# Prkd1 Serine/threonine-protein kinase D1, Rattus norvegicus [Q9WTQ1]

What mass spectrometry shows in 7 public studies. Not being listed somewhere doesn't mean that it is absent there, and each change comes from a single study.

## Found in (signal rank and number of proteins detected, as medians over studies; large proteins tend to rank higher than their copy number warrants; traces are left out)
heart	no. 3000 of 4600 (1 study)
Sertoli cells	no. 2900 of 4400 (1 study)
spinal cord	no. 4000 of 6000 (2 studies, 3300 to 4800)
INS-1E cells	no. 6600 of 10000 (1 study)

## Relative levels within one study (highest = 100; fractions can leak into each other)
fractions of INS-1E cells: cytoplasm 100, whole 27, membranes 21

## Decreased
iE-DAP (24 h) vs untreated [rat alveolar macrophage NR8383 cells]: 1.6-fold (n=4)

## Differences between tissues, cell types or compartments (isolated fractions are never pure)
cytoplasm vs total lysate [Rattus norvegicus INS-1E cells]: 2.6-fold higher (n=3)

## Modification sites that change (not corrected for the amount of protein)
S403 phosphorylation (Q9WTQ1): aripiprazole vs untreated [differentiated rat L6 myotubes]: 2.2-fold higher (n=4)
S403 phosphorylation (Q9WTQ1): TPA vs untreated [differentiated rat L6 myotubes]: 1.9-fold higher (n=3)
S403 phosphorylation (Q9WTQ1): hyperosmotic stress vs untreated [differentiated rat L6 myotubes]: 2-fold higher (n=3)
S407 phosphorylation (Q9WTQ1): aripiprazole vs untreated [differentiated rat L6 myotubes]: 2.4-fold higher (n=4)
S407 phosphorylation (Q9WTQ1): TPA vs untreated [differentiated rat L6 myotubes]: 1.9-fold higher (n=3)
S407 phosphorylation (Q9WTQ1): hyperosmotic stress vs untreated [differentiated rat L6 myotubes]: 2-fold higher (n=3)